RAS protein activator like-3 (RASAL3) in Homo sapiens

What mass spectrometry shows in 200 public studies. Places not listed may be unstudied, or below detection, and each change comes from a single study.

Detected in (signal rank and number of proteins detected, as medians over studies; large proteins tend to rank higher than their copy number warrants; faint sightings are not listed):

• T2 cells: #400 of 4700 (1 study)
• induced regulatory T cells: #360 of 3500 (1 study)
• CD8+ CAR-T cells: #540 of 6400 (1 study)
• SD-1 cells: #520 of 5700 (1 study)
• intermediate monocytes: #470 of 4100 (1 study)
• JJN-3 cells: #680 of 8400 (1 study)
• naive T cells: #540 of 5400 (1 study)
• iPSC-derived microglia: #600 of 6700 (2 studies, 470 to 740)
• activated CD4+ T cells: #440 of 3400 (1 study)
• CD4+CCR6+ T cells: #550 of 5000 (1 study)
• lymphoblastoid cells: #490 of 3600 (2 studies, 320 to 650)
• conventional CD4+ T cells: #450 of 3000 (1 study)
• CD3+ T cells: #460 of 3100 (1 study)
• oral squamous cell carcinoma: #570 of 4600 (1 study)
• KG-1a cells: #770 of 6000 (1 study)
• memory T cells: #750 of 5500 (1 study)
• SEM cells: #940 of 8100 (1 study)
• regulatory T cells: #580 of 3100 (1 study)
• CD4+ T cells: #770 of 5200 (4 studies, 460 to 1300)
• U1 cells (Homo sapiens with Human immunodeficiency virus 1): #920 of 6400 (1 study)
• U937 cells: #870 of 5400 (6 studies, 690 to 1800)
• kidney cortex: #370 of 960 (1 study)
• SKM-1 cells: #940 of 6000 (1 study)
• peripheral blood mononuclear cells: #960 of 5900 (5 studies, 510 to 2000)
• UT-7 cells: #970 of 5900 (1 study)
• KMS-34 cells: #870 of 4700 (1 study)
• melanoma: #1100 of 7300 (1 study)
• T cells: #820 of 3900 (6 studies, 450 to 1800)
• RC-K8 cells: #1200 of 7800 (1 study)
• blood neutrophils: #820 of 3500 (10 studies, middle half 660 to 1000)
• thymus: #780 of 3100 (1 study)
• OCI-Ly1 cells: #1300 of 7900 (1 study)
• KBM-7 cells: #1200 of 7500 (1 study)
• CD34+ hematopoietic stem/progenitor cells: #1300 of 7000 (1 study)
• SET-2 cells: #1200 of 5900 (1 study)
• neutrophils: #840 of 3100 (4 studies, 620 to 1200)
• CD8+ T cell clones: #830 of 2800 (1 study)
• skin-derived mast cells: #1000 of 4100 (1 study)
• Burkitt lymphoma tumor: #1100 of 4900 (1 study)
• spleen: #920 of 3200 (1 study)
• CD4+ CAR-T cells: #1200 of 5100 (1 study)
• CD8+ T cells: #800 of 2400 (4 studies, 450 to 890)
• B cells: #1200 of 4900 (2 studies, 320 to 2000)
• RS4;11 cells: #1300 of 5800 (1 study)
• dermal lymphatic endothelial cells: #1100 of 4600 (1 study)
• NCI-H929 cells: #1600 of 8500 (1 study)
• lung microvascular endothelial cells: #1200 of 4600 (1 study)
• MM.1S cells: #1300 of 5600 (8 studies, middle half 850 to 2000)
• HEL92.1.7 cells: #1300 of 5800 (1 study)
• RPMI-8226 cells: #1400 of 6200 (2 studies, 1300 to 1400)
• HMy2.C1R cells: #1600 of 7700 (1 study)
• LP-1 cells: #1600 of 8100 (1 study)
• sputum: #970 of 2600 (1 study)
• OCI-AML5 cells: #1600 of 5900 (1 study)
• ME-1 cells: #1600 of 5800 (1 study)
• HL-60 cells: #1600 of 5500 (4 studies, 1000 to 1800)
• umbilical cord blood: #990 of 2200 (1 study)
• AML blasts: #1600 of 5800 (2 studies, 940 to 2300)
• pleura: #1600 of 5500 (1 study)
• OPM-2 cells: #1900 of 8100 (1 study)
• iPSC-derived macrophages: #1800 of 7200 (2 studies, 1600 to 2100)
• Jurkat cells: #1800 of 6500 (15 studies, middle half 1400 to 2300)
• mobilized peripheral blood CD34+ cells: #2000 of 8300 (1 study)
• MOLM-13 cells: #1700 of 5800 (3 studies, 1400 to 3000)
• OCI-AML2 cells: #1600 of 5200 (2 studies, 1400 to 1800)
• KG-1 cells: #1700 of 6000 (1 study)
• gastric tumor tissue immune cells: #910 of 1600 (1 study)
• PLB-985 cells: #1800 of 5900 (1 study)
• lymphoma cell lines: #2200 of 9100 (1 study)
• bronchoalveolar lavage fluid: #1600 of 4600 (1 study)
• EOL-1 cells: #1800 of 5900 (1 study)
• adipose tissue mast cells: #1300 of 3000 (1 study)
• skin mast cells: #1300 of 2900 (1 study)
• intestine: #1200 of 2600 (1 study)
• MM6 cells: #2000 of 5900 (1 study)
• leukemic stem/progenitor cells: #2300 of 7800 (1 study)
• chronic lymphocytic leukemia cells: #1600 of 3800 (3 studies, 1600 to 1800)
• cultured cancer cells: #2500 of 8300 (1 study)
• NB4 cells: #1900 of 4900 (2 studies)
• vertebra: #2100 of 5700 (1 study)
• PL-21 cells: #2100 of 5700 (1 study)
• dermal microvascular endothelial cells: #2200 of 6500 (1 study)
• low-density neutrophils: #1600 of 3200 (1 study)
• tonsil: #2000 of 5000 (1 study)
• MV4-11 cells: #2300 of 6300 (6 studies, 1800 to 3900)
• AML cells: #2200 of 5800 (4 studies, 1600 to 4600)
• C1R cells: #1400 of 2200 (1 study)
• microglia: #2500 of 7200 (1 study)
• Mono-Mac-6 cells: #2300 of 6000 (1 study)
• monocytes: #1800 of 3400 (2 studies, 1500 to 2100)
• Kasumi-1 cells: #2400 of 5900 (1 study)
• breast tumor: #2400 of 5800 (2 studies, 1700 to 3100)
• endothelial colony forming cells: #2900 of 8300 (1 study)
• SIG-M5 cells: #2500 of 5800 (1 study)
• skull: #2100 of 4200 (2 studies, 1900 to 2400)
• NALM-6 cells: #3000 of 8100 (1 study)
• peripheral blood AML blasts: #2500 of 5500 (1 study)
• peripheral blood leukemia cells: #2500 of 5600 (3 studies, 2400 to 2700)
• vertebra bone marrow: #2500 of 5400 (1 study)
• Ramos cells: #2700 of 6600 (3 studies, 1600 to 3300)
• gingival crevicular fluid (Homo sapiens with microbial community): #1700 of 2500 (1 study)
• pelvis: #2500 of 5400 (1 study)
• AMO-1 cells: #2500 of 5300 (1 study)
• lung tumor: #2900 of 6600 (3 studies, 2800 to 3600)
• jejunal mucosa: #2900 of 6400 (1 study)
• macrophages: #2200 of 3600 (2 studies, 1900 to 2500)
• OCI-AML3 cells: #2800 of 6000 (1 study)
• MEG-01 cells: #3200 of 7300 (2 studies, 2800 to 3600)
• nasal mucosa: #2400 of 4000 (1 study)
• lung: #3600 of 8800 (3 studies, 2500 to 4400)
• LPS141 cells: #3500 of 8200 (1 study)
• head and neck squamous cell carcinoma tumor: #3800 of 9200 (1 study)
• jejunal enterocytes: #3100 of 6200 (1 study)
• THP-1 cells: #3000 of 5900 (7 studies, 1200 to 4000)
• peripheral blood leukocytes: #2500 of 4100 (1 study)
• pelvis bone marrow: #2900 of 5500 (1 study)
• liver sinusoidal endothelial cells: #3300 of 6800 (1 study)
• colon: #2700 of 4600 (2 studies, 2600 to 2800)
• breast: #3100 of 5900 (1 study)
• MOLT-4 cells: #3000 of 5600 (2 studies, 2500 to 3400)
• THP-1 macrophages (Homo sapiens with Vaccinia virus): #3400 of 7200 (1 study)
• THP-1 macrophages: #3100 of 5500 (3 studies, 3000 to 3300)
• MUTZ-3 cells: #2700 of 4200 (1 study)
• Ewing sarcoma xenograft tumors (Homo sapiens with Mus musculus): #3200 of 5600 (1 study)
• metastatic pancreatic ductal adenocarcinoma tumor: #3600 of 7000 (1 study)
• liver: #3800 of 7500 (2 studies, 2400 to 5300)
• liver endothelial cells: #4100 of 8400 (1 study)
• blood outgrowth endothelial cells: #4200 of 8300 (1 study)
• colorectal tumor: #4800 of 10000 (1 study)
• jejunal enteroids: #4000 of 6700 (1 study)
• monocyte-derived macrophages: #3700 of 5800 (1 study)
• K562 cells: #4500 of 8100 (1 study)
• MCF-7 cells: #4400 of 7400 (1 study)
• giant cell tumor of bone cells: #4300 of 7000 (1 study)
• pancreatic tumor: #4800 of 8200 (2 studies, 4700 to 4900)
• liver metastasis: #4500 of 7000 (1 study)
• T-ALL cells: #4700 of 7500 (1 study)
• RKO cells: #4800 of 7300 (1 study)
• ovarian tumor: #5500 of 8900 (1 study)

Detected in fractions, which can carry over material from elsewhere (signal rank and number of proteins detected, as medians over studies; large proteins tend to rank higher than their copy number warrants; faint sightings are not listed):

• primary NK cells, extracellular vesicles: #80 of 1700 (1 study)
• Jurkat cells, SMA-resistant membranes: #170 of 1500 (1 study)
• Jurkat cells, extracellular vesicles: #300 of 4600 (1 study)
• regulatory T cells, extracellular vesicles: #140 of 840 (1 study)
• KG-1a cells, SMA-resistant membranes: #270 of 2700 (1 study)
• SEM cells, cell surface: #310 of 2400 (1 study)
• CD4+ T cells, extracellular vesicles: #220 of 1000 (1 study)
• natural killer cells, extracellular vesicles: #180 of 700 (1 study)
• KE-37 cells, centrosomes: #490 of 3000 (1 study)
• KOPN-8 cells, cell surface: #530 of 2100 (1 study)
• EBV B lymphoblastoid cells, cell surface: #640 of 2700 (1 study)
• RPMI 8226 cells, cell surface: #850 of 3400 (1 study)
• BV-173 cells, cell surface: #750 of 2500 (1 study)
• AMO-1 cells, cell surface: #880 of 3300 (2 studies, 740 to 1000)

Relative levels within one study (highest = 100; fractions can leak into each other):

• haematopoietic and lymphoid cancer cell lines 100, urinary tract cancer cells 10, liver cancer cell lines 9, biliary tract cancer cell lines 9, down to pleura cancer cell lines 5
• Kupffer cells 100, liver sinusoidal endothelial cells 16
• SEM cells cell surface 100, KOPN-8 cells cell surface 49, EBV B lymphoblastoid cells cell surface 45, TOM-1 cells cell surface 31, down to REH cells cell surface 6
• SD-1 cells 100, U-937 cells 75, KG-1a cells 68, SKM-1 cells 51, down to THP-1 cells 4
• TALL-104 cells 100, SEM cells 59, CCRF-SB cells 59, COG-LL-356h cells 58, down to RPMI-8402 cells 18
• Jurkat cells 100, HEK293T cells 15, CAL-33 cells 15, SK-N-AS cells 14
• Jurkat cells 100, LPS141 cells 22
• Jurkat cells 100, U2OS cells 1, MCF7 cells 1, LNCaP cells 1, down to A549 cells 1

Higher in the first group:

• human acute myeloid leukaemia cells | TGS1 knockdown vs control shRNA | 1.7-fold (n=3)
• large extracellular vesicles isolated from blood plasma of healthy adults | 7 days storage vs immediate processing, citrate tube | quantified only in Citrate 7 d (n=3)
• surgically resected breast tissue from patients with triple-negative breast cancer | triple-negative breast tumor vs matched adjacent non-tumor tissue | 1.9-fold (n=9)
• primary chronic lymphocytic leukemia B cells from peripheral blood of patients, cultured ex vivo | 96 h after BCR stimulation vs before stimulation | 1.6-fold (n=6)
• human HL-60 clone 15 cells | sodium butyrate (0.5 mM, 5 days) vs undifferentiated | 1.5-fold (n=4)
• human HL-60 clone 15 cells | sodium butyrate plus IL-5 (5 days) vs undifferentiated | 1.6-fold (n=4)
• human Jurkat T cells | activation for 18 h vs unstimulated | 1.6-fold (n=3)
• formalin-fixed paraffin-embedded liver tissue from patients with hepatocellular carcinoma | lymphocyte-rich hepatocellular carcinoma vs adjacent normal tissue | 8.3-fold (n=13)
• PMA-differentiated human THP-1 macrophages vs human THP-1 cells | PMA-differentiated M0 macrophages vs undifferentiated THP-1 monocytes | 1.6-fold (n=3)
• human U1 promonocytic cells latently infected with HIV-1 | prostratin vs untreated | 1.4-fold (n=3)
• human U1 promonocytic cells latently infected with HIV-1 | DON vs untreated | 1.4-fold (n=3)
• human U1 promonocytic cells latently infected with HIV-1 | DON plus prostratin vs untreated | 1.4-fold (n=3)
• culture supernatant of human U937 cells | IDN-6556 added to TNF plus Smac mimetic (7 h) | 2.4-fold (n=4)

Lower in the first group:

• microdissected parenchymal regions of pancreas from pancreatic ductal adenocarcinoma patients | neoplastic parenchyma vs histologically healthy acinar parenchyma | 2.5-fold (n=9)
• laser-microdissected epithelial cells from human fallopian tube lesions and high-grade serous carcinoma | invasive carcinoma vs FOXJ1-negative epithelium | 1.5-fold (n=6)
• human JeKo-1 mantle cell lymphoma cells with CRISPR activation | RNF19B activation vs non-targeting control, both after CTL019 CAR-T cells | 1.6-fold (n=3)
• extracellular vesicles secreted by human MOLM-14 acute myeloid leukemia cells | 100 nM crenolanib vs DMSO control | 1.4-fold (n=3)
• extracellular vesicles secreted by human MOLM-14 acute myeloid leukemia cells | 10 nM crenolanib plus 50 nM HPI-1 vs DMSO control | 1.3-fold (n=3)
• sputum of people with cystic fibrosis | ELX/TEZ/IVA treatment vs baseline before treatment | 1.8-fold (n=23)

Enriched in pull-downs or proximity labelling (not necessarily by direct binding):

• human cerebrospinal fluid peptides in the flow-through of mixed-mode anion exchange glycopeptide enrichment | nanoparticle set A enrichment vs no nanoparticles | quantified only in Nanoparticle A (n=2)
• human cerebrospinal fluid peptides in the flow-through of mixed-mode anion exchange glycopeptide enrichment | nanoparticle set B enrichment vs no nanoparticles | quantified only in Nanoparticle B (n=2)
• streptavidin pull-downs of biotin-labelled proteins from MALT1-knockout Jurkat cells reconstituted with UltraID constructs | UltraID-MALT1 wild type vs UltraID-P2A-MALT1 control | quantified only in UltraID-MALT1 wt (n=3)
• streptavidin pull-downs from human NB4 promyelocytic leukemia cells differentiated with ATRA for 7 days | BirA-KINDLIN3 vs wild type, both with biotin | 7-fold (n=3)
• streptavidin pull-downs from human NB4 promyelocytic leukemia cells differentiated with ATRA for 7 days | BirA-KINDLIN3 vs wild type, both without added biotin | 2.1-fold (n=3)
• RIME pull-downs from human OCI-Ly7 lymphoma cells | anti-PCGF6 pull-down vs rabbit IgG, DMSO-treated cells | 3.1-fold (n=4)

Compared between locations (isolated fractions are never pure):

• archival FFPE triple-negative breast cancer tissue, laser-microdissected cellular neighborhoods | immune-enriched vs tumor-enriched cellular neighborhood | 6.6-fold higher (n=4)
• Homo sapiens CD4+ T cells | membrane/organelle fraction vs cytosol, resting cells | 2.2-fold higher (n=3)
• Homo sapiens | CD8+ T cells vs B cells | 3-fold higher (n=4)
• extracellular vesicles from conditioned medium of human Jurkat cells | 30,000 g pellet vs 10,000 g pellet | 1.7-fold higher (n=3)
• extracellular vesicles from conditioned medium of human Jurkat cells | 100,000 g pellet vs 10,000 g pellet | 1.8-fold higher (n=3)
• Homo sapiens | monocytes vs CD8+ T cells | 5.7-fold lower (n=4)
• Homo sapiens cell surface | RS4;11 B-ALL cells vs EBV B lymphoblastoid cells | 4.3-fold lower (n=3)

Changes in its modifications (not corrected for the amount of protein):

• S164 phosphorylation (Q86YV0): human skin-derived mast cells cultured from skin | SCF (8 min) vs untreated | 3.2-fold higher (n=3)
• S164 phosphorylation (Q86YV0): human skin-derived mast cells cultured from skin | SCF (30 min) vs untreated | 3.3-fold higher (n=3)
• S164 phosphorylation (Q86YV0): human skin-derived mast cells cultured from foreskin tissue | SCF (8 min) vs untreated | 3.2-fold higher (n=3)
• S164 phosphorylation (Q86YV0): human skin-derived mast cells cultured from foreskin tissue | SCF (30 min) vs untreated | 3.3-fold higher (n=3)
• S18 phosphorylation (Q86YV0): human Jurkat T cells | activation for 15 min vs unstimulated | 1.9-fold higher (n=3)
• S18 phosphorylation (Q86YV0): human Jurkat T cells | activation for 6 h vs unstimulated | 2.4-fold higher (n=3)
• S18 phosphorylation (Q86YV0): human Jurkat T cells | activation for 18 h vs unstimulated | 4.3-fold higher (n=3)
• S224 phosphorylation (Q86YV0): human BL-2 Burkitt lymphoma cells | 30 min anti-IgM stimulation vs unstimulated, both with DMSO solvent | 1.5-fold lower (n=2)
• S224 phosphorylation (Q86YV0): human Jurkat T cells | activation for 15 min vs unstimulated | 3.4-fold lower (n=3)
• S224 phosphorylation (Q86YV0): human Jurkat T cells | activation for 6 h vs unstimulated | 7.9-fold lower (n=3)
• S224 phosphorylation (Q86YV0): human SU-DHL-4 cells | additional 10% serum (10 min) vs untreated | 63-fold higher (n=4)
• S228 phosphorylation (Q86YV0): human primary CD8+ T cells | prostaglandin E2 vs untreated | 2-fold lower (n=5)
• S228 phosphorylation (Q86YV0): human Jurkat T cells | activation for 15 min vs unstimulated | 2.7-fold lower (n=3)
• S228 phosphorylation (Q86YV0): human Jurkat T cells | activation for 6 h vs unstimulated | 3.1-fold lower (n=3)
• S228 phosphorylation (Q86YV0): human SU-DHL-4 cells | additional 10% serum (10 min) vs untreated | 4.6-fold higher (n=4)
• S231 phosphorylation (Q86YV0): human Jurkat T cells | activation for 15 min vs unstimulated | 3.2-fold lower (n=3)
• S231 phosphorylation (Q86YV0): human Jurkat T cells | activation for 6 h vs unstimulated | 3.5-fold lower (n=3)
• S51 phosphorylation (Q86YV0): human BL-2 Burkitt lymphoma cells | 30 min anti-IgM stimulation vs unstimulated, both with DMSO solvent | 1.6-fold lower (n=2)
• S51 phosphorylation (Q86YV0): human skin-derived mast cells cultured from skin | SCF (8 min) vs untreated | 2.2-fold higher (n=3)
• S51 phosphorylation (Q86YV0): human skin-derived mast cells cultured from skin | SCF (30 min) vs untreated | 2.6-fold higher (n=3)
• S51 phosphorylation (Q86YV0): human skin-derived mast cells cultured from foreskin tissue | SCF (8 min) vs untreated | 2.2-fold higher (n=3)
• S51 phosphorylation (Q86YV0): human skin-derived mast cells cultured from foreskin tissue | SCF (30 min) vs untreated | 2.6-fold higher (n=3)
• S58 phosphorylation (Q86YV0): human BL-2 Burkitt lymphoma cells | 30 min anti-IgM stimulation vs unstimulated, both with DMSO solvent | 1.6-fold lower (n=2)
• S72 phosphorylation (Q86YV0): human BL-2 Burkitt lymphoma cells | 30 min anti-IgM stimulation vs unstimulated, both with DMSO solvent | 2.8-fold higher (n=2)
• S72 phosphorylation (Q86YV0): human Jurkat T cells | activation for 18 h vs unstimulated | 1.6-fold higher (n=3)
• S72 phosphorylation (Q86YV0): human skin-derived mast cells cultured from skin | SCF (8 min) vs untreated | 2.5-fold higher (n=3)
• S72 phosphorylation (Q86YV0): human skin-derived mast cells cultured from skin | SCF (30 min) vs untreated | 2.7-fold higher (n=3)
• S72 phosphorylation (Q86YV0): human skin-derived mast cells cultured from foreskin tissue | SCF (8 min) vs untreated | 2.5-fold higher (n=3)
• S72 phosphorylation (Q86YV0): human skin-derived mast cells cultured from foreskin tissue | SCF (30 min) vs untreated | 2.7-fold higher (n=3)
• S831 phosphorylation (Q86YV0): human BL-2 Burkitt lymphoma cells | 30 min anti-IgM stimulation vs unstimulated, both with DMSO solvent | 1.3-fold higher (n=2)
• S831 phosphorylation (Q86YV0): human Jurkat T cells | activation for 18 h vs unstimulated | 2.5-fold higher (n=3)
• S841 phosphorylation (Q86YV0): human skin-derived mast cells cultured from skin | SCF (8 min) vs untreated | 2-fold higher (n=3)
• S841 phosphorylation (Q86YV0): human skin-derived mast cells cultured from skin | SCF (30 min) vs untreated | 2.1-fold higher (n=3)
• S841 phosphorylation (Q86YV0): human skin-derived mast cells cultured from foreskin tissue | SCF (8 min) vs untreated | 2-fold higher (n=3)
• S841 phosphorylation (Q86YV0): human skin-derived mast cells cultured from foreskin tissue | SCF (30 min) vs untreated | 2.1-fold higher (n=3)
• S857 phosphorylation (Q86YV0): human BL-2 Burkitt lymphoma cells | 30 min anti-IgM stimulation vs unstimulated, both with DMSO solvent | 1.7-fold higher (n=2)
• S857 phosphorylation (Q86YV0): human Jurkat T cells | activation for 18 h vs unstimulated | 2.2-fold higher (n=3)
• S859 phosphorylation (Q86YV0): human skin-derived mast cells cultured from skin | SCF (8 min) vs untreated | 2.6-fold lower (n=3)
• S859 phosphorylation (Q86YV0): human skin-derived mast cells cultured from skin | SCF (30 min) vs untreated | 2.5-fold lower (n=3)
• S859 phosphorylation (Q86YV0): human skin-derived mast cells cultured from foreskin tissue | SCF (8 min) vs untreated | 2.6-fold lower (n=3)
• S859 phosphorylation (Q86YV0): human skin-derived mast cells cultured from foreskin tissue | SCF (30 min) vs untreated | 2.5-fold lower (n=3)
• S865 phosphorylation (Q86YV0): human skin-derived mast cells cultured from skin | SCF (8 min) vs untreated | 3.2-fold higher (n=3)
• S865 phosphorylation (Q86YV0): human skin-derived mast cells cultured from skin | SCF (30 min) vs untreated | 3.4-fold higher (n=3)
• S865 phosphorylation (Q86YV0): human skin-derived mast cells cultured from foreskin tissue | SCF (8 min) vs untreated | 3.2-fold higher (n=3)
• S865 phosphorylation (Q86YV0): human skin-derived mast cells cultured from foreskin tissue | SCF (30 min) vs untreated | 3.4-fold higher (n=3)
• S988 phosphorylation (Q86YV0): human Jurkat T cells | activation for 6 h vs unstimulated | 2-fold higher (n=3)
• S988 phosphorylation (Q86YV0): human Jurkat T cells | activation for 18 h vs unstimulated | 3.5-fold higher (n=3)
• S994 phosphorylation (Q86YV0): human BL-2 Burkitt lymphoma cells | 30 min anti-IgM stimulation vs unstimulated, both with DMSO solvent | 1.7-fold higher (n=2)
• S994 phosphorylation (Q86YV0): human primary CD8+ T cells | prostaglandin E2 vs untreated | 2.1-fold higher (n=5)
• S994 phosphorylation (Q86YV0): human Jurkat T cells | activation for 18 h vs unstimulated | 1.8-fold higher (n=3)
• S994 phosphorylation (Q86YV0): human skin-derived mast cells cultured from skin | SCF (8 min) vs untreated | 3.6-fold higher (n=3)
• T9 phosphorylation (Q86YV0): human SU-DHL-4 cells | additional 10% serum (10 min) vs untreated | 95-fold lower (n=4)